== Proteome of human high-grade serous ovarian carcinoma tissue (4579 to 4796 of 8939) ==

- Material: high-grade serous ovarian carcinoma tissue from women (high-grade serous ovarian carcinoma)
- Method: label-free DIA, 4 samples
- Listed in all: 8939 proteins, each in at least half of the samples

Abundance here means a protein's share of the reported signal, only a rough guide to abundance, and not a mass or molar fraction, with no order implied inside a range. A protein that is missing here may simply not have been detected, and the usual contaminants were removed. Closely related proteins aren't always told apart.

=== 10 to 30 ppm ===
gene	description
ACAD10	Acyl-CoA dehydrogenase family member 10
ACOT8	Acyl-coenzyme A thioesterase 8
ACSF3	Malonate--CoA ligase ACSF3, mitochondrial
ADGRA3	Adhesion G protein-coupled receptor A3
ADIPOQ	Adiponectin
ADPRH	ADP-ribosylhydrolase ARH1
AGFG2	Arf-GAP domain and FG repeat-containing protein 2
AKAP8	A-kinase anchor protein 8
ALG10B	Dol-P-Glc:Glc(2)Man(9)GlcNAc(2)-PP-Dol alpha-1,2-glucosyltransferase
ALG13	UDP-N-acetylglucosamine transferase subunit ALG13
ALG6	Dolichyl pyrophosphate Man9GlcNAc2 alpha-1,3-glucosyltransferase
ALOX5	Polyunsaturated fatty acid 5-lipoxygenase
APBB1IP	Amyloid beta A4 precursor protein-binding family B member 1-interacting protein
APC	Adenomatous polyposis coli protein
APOL3	Apolipoprotein L3
ARL5B	ADP-ribosylation factor-like protein 5B
ATG9A	Autophagy-related protein 9A
ATP11B	Phospholipid-transporting ATPase IF
ATP6V0A1	V-type proton ATPase 116 kDa subunit a 1
BAG5	BAG family molecular chaperone regulator 5
BCAP29	B-cell receptor-associated protein 29
BNIP3L	BCL2/adenovirus E1B 19 kDa protein-interacting protein 3-like
C17orf75	Protein Njmu-R1
C1GALT1C1	C1GALT1-specific chaperone 1
C1RL	Complement C1r subcomponent-like protein
CA12	Carbonic anhydrase 12
CCNK	Cyclin-K
CD209	CD209 antigen
CD40	Tumor necrosis factor receptor superfamily member 5
CD58	Lymphocyte function-associated antigen 3
CDC40	Pre-mRNA-processing factor 17
CLDN1	Claudin-1
CLN6	Ceroid-lipofuscinosis neuronal protein 6
CLP1	Polyribonucleotide 5'-hydroxyl-kinase Clp1
CLUH	Clustered mitochondria protein homolog
CLYBL	Citramalyl-CoA lyase, mitochondrial
COA5	Cytochrome c oxidase assembly factor 5
COG1	Conserved oligomeric Golgi complex subunit 1
COL6A6	Collagen alpha-6(VI) chain
COMMD1	COMM domain-containing protein 1
COX16	Cytochrome c oxidase assembly protein COX16 homolog, mitochondrial
CRNKL1	Crooked neck-like protein 1
CSNK1D	Casein kinase I isoform delta
CUL7	Cullin-7
CUSTOS	Protein CUSTOS
CYFIP2	Cytoplasmic FMR1-interacting protein 2
CYGB	Cytoglobin
CYP11A1	Cholesterol side-chain cleavage enzyme, mitochondrial
CYP27A1	Sterol 26-hydroxylase, mitochondrial
CYSTM1	Cysteine-rich and transmembrane domain-containing protein 1
DDX47	Probable ATP-dependent RNA helicase DDX47
DDX51	ATP-dependent RNA helicase DDX51
DNAAF19	Dynein axonemal assembly factor 19
DNAH2	Dynein axonemal heavy chain 2
DNTTIP1	Deoxynucleotidyltransferase terminal-interacting protein 1
DTNB	Dystrobrevin beta
DTNBP1	Dysbindin
DUS3L	tRNA-dihydrouridine(47) synthase [NAD(P)(+)]-like
EFR3A	Protein EFR3 homolog A
EHHADH	Peroxisomal bifunctional enzyme
EIF4E3	Eukaryotic translation initiation factor 4E type 3
ELAPOR1	Endosome/lysosome-associated apoptosis and autophagy regulator 1
ELOVL1	Very long chain fatty acid elongase 1
EMC2	ER membrane protein complex subunit 2
ENPP4	Bis(5'-adenosyl)-triphosphatase ENPP4
ENTPD1	Ectonucleoside triphosphate diphosphohydrolase 1
ERCC2	General transcription and DNA repair factor IIH helicase subunit XPD
ERCC5	DNA excision repair protein ERCC-5
EXD2	Exonuclease 3'-5' domain-containing protein 2
F5	Coagulation factor V
F9	Coagulation factor IX
FGD4	FYVE, RhoGEF and PH domain-containing protein 4
FNBP1	Formin-binding protein 1
FNBP4	Formin-binding protein 4
FRMD8	FERM domain-containing protein 8
FXR2	RNA-binding protein FXR2
GAB2	GRB2-associated-binding protein 2
GEMIN4	Gem-associated protein 4
GPC1	Glypican-1
GPKOW	G-patch domain and KOW motifs-containing protein
GPT	Alanine aminotransferase 1
GTF2A1	Transcription initiation factor IIA subunit 1
GTF2F1	General transcription factor IIF subunit 1
HK3	Hexokinase-3
HMCES	Abasic site processing protein HMCES
HMGN5	High mobility group nucleosome-binding domain-containing protein 5
HYI	Putative hydroxypyruvate isomerase
IL16	Pro-interleukin-16
INTS2	Integrator complex subunit 2
INTS5	Integrator complex subunit 5
IVNS1ABP	Influenza virus NS1A-binding protein
KDELR2	ER lumen protein-retaining receptor 2
KDM4A	Lysine-specific demethylase 4A
KEAP1	Kelch-like ECH-associated protein 1
KIAA2013	Uncharacterized protein KIAA2013
L3HYPDH	Trans-3-hydroxy-L-proline dehydratase
LAMA3	Laminin subunit alpha-3
LLPH	Protein LLP homolog
LYSMD2	LysM and putative peptidoglycan-binding domain-containing protein 2
MAP2K4	Dual specificity mitogen-activated protein kinase kinase 4
MBP	Myelin basic protein
METTL17	Ribosome assembly protein METTL17, mitochondrial
METTL26	Methyltransferase-like 26
MIA2	Melanoma inhibitory activity protein 2
MKI67	Proliferation marker protein Ki-67
MRM3	rRNA methyltransferase 3, mitochondrial
MSL3	MSL complex subunit 3
MSMO1	Methylsterol monooxygenase 1
MTMR1	Phosphatidylinositol-3-phosphate phosphatase MTMR1
MUC5B	Mucin-5B
MXRA5	Matrix-remodeling-associated protein 5
MYO1E	Unconventional myosin-Ie
MYO1F	Unconventional myosin-If
MZT2B	Mitotic-spindle organizing protein 2B
NCF2	Neutrophil cytosol factor 2
NCK2	Cytoplasmic protein NCK2
NEBL	Nebulette
NHSL3	NHS-like protein 3
NISCH	Nischarin
NOB1	RNA-binding protein NOB1
NRCAM	Neuronal cell adhesion molecule
NRF1	Nuclear respiratory factor 1
NT5C3A	Cytosolic 5'-nucleotidase 3A
NUFIP2	FMR1-interacting protein NUFIP2
OBSCN	Obscurin
P0DOX3	Immunoglobulin delta heavy chain
P2RX4	P2X purinoceptor 4
PAK4	Serine/threonine-protein kinase PAK 4
PBK	Lymphokine-activated killer T-cell-originated protein kinase
PCBD2	Pterin-4-alpha-carbinolamine dehydratase 2
PCDH1	Protocadherin-1
PDE6D	Retinal rod rhodopsin-sensitive cGMP 3',5'-cyclic phosphodiesterase subunit delta
PHKA2	Phosphorylase b kinase regulatory subunit alpha, liver isoform
PIH1D1	PIH1 domain-containing protein 1
PITHD1	PITH domain-containing protein 1
PLCD3	1-phosphatidylinositol 4,5-bisphosphate phosphodiesterase delta-3
PLEKHA7	Pleckstrin homology domain-containing family A member 7
PLSCR4	Phospholipid scramblase 4
PLXNB1	Plexin-B1
POMGNT2	Protein O-linked-mannose beta-1,4-N-acetylglucosaminyltransferase 2
PPCDC	Phosphopantothenoylcysteine decarboxylase
PPFIA2	Liprin-alpha-2
PPM1H	Protein phosphatase 1H
PPP6R2	Serine/threonine-protein phosphatase 6 regulatory subunit 2
PRKD2	Serine/threonine-protein kinase D2
PRPF39	Pre-mRNA-processing factor 39
PTPRCAP	Protein tyrosine phosphatase receptor type C-associated protein
PTS	6-pyruvoyl tetrahydrobiopterin synthase
RAB4B	Ras-related protein Rab-4B
RABL3	Rab-like protein 3
RBM26	RNA-binding protein 26
RFX1	MHC class II regulatory factor RFX1
RGCC	Regulator of cell cycle RGCC
RMC1	Regulator of MON1-CCZ1 complex
RNF123	E3 ubiquitin-protein ligase RNF123
RPAP1	RNA polymerase II-associated protein 1
RPGR	X-linked retinitis pigmentosa GTPase regulator
RPGRIP1L	Protein fantom
RPP25L	Ribonuclease P protein subunit p25-like protein
RSBN1	Lysine-specific demethylase 9
RTN1	Reticulon-1
SCAF11	Protein SCAF11
SCD	Stearoyl-CoA desaturase
SEC14L2	SEC14-like protein 2
SETD1A	Histone-lysine N-methyltransferase SETD1A
SGCD	Delta-sarcoglycan
SHPK	Sedoheptulokinase
SIRT2	NAD-dependent protein deacetylase sirtuin-2
SMARCA2	SWI/SNF-related matrix-associated actin-dependent regulator of chromatin subfamily A member 2
SMNDC1	Survival of motor neuron-related-splicing factor 30
SNF8	Vacuolar-sorting protein SNF8
SNX8	Sorting nexin-8
SPIN1	Spindlin-1
SPOCK2	Testican-2
SSBP3	Single-stranded DNA-binding protein 3
SSPN	Sarcospan
STK38L	Serine/threonine-protein kinase 38-like
STK4	Serine/threonine-protein kinase 4
STX8	Syntaxin-8
SULT1A3/SULT1A4	Sulfotransferase 1A3
SYNRG	Synergin gamma
TANK	TRAF family member-associated NF-kappa-B activator
TBK1	Serine/threonine-protein kinase TBK1
TCP11L2	T-complex protein 11-like protein 2
TDRD7	Tudor domain-containing protein 7
TEAD3	Transcriptional enhancer factor TEF-5
TK2	Thymidine kinase 2, mitochondrial
TM9SF1	Transmembrane 9 superfamily member 1
TMEM120A	Transmembrane protein 120A
TMEM209	Transmembrane protein 209
TMEM63A	Mechanosensitive cation channel TMEM63A
TRADD	Tumor necrosis factor receptor type 1-associated DEATH domain protein
TRAF2	TNF receptor-associated factor 2
TRIM26	Tripartite motif-containing protein 26
TSEN34	tRNA-splicing endonuclease subunit Sen34
TSPAN15	Tetraspanin-15
TSPAN6	Tetraspanin-6
TSPYL5	Testis-specific Y-encoded-like protein 5
TTC5	Tetratricopeptide repeat protein 5
TXLNG	Gamma-taxilin
UBE2S	Ubiquitin-conjugating enzyme E2 S
UCK2	Uridine-cytidine kinase 2
UQCC3	Ubiquinol-cytochrome-c reductase complex assembly factor 3
USF1	Upstream stimulatory factor 1
UTP20	Small subunit processome component 20 homolog
UVSSA	UV-stimulated scaffold protein A
VAMP7	Vesicle-associated membrane protein 7
VPS26C	Vacuolar protein sorting-associated protein 26C
VPS52	Vacuolar protein sorting-associated protein 52 homolog
VRK1	Serine/threonine-protein kinase VRK1
WAPL	Wings apart-like protein homolog
WASH3P/WASH2P	Putative WAS protein family homolog 3
WFS1	Wolframin
YIPF2	Protein YIPF2
YTHDC2	3'-5' RNA helicase YTHDC2
ZBTB20	Zinc finger and BTB domain-containing protein 20
ZDHHC13	Palmitoyltransferase ZDHHC13
ZMIZ1	Zinc finger MIZ domain-containing protein 1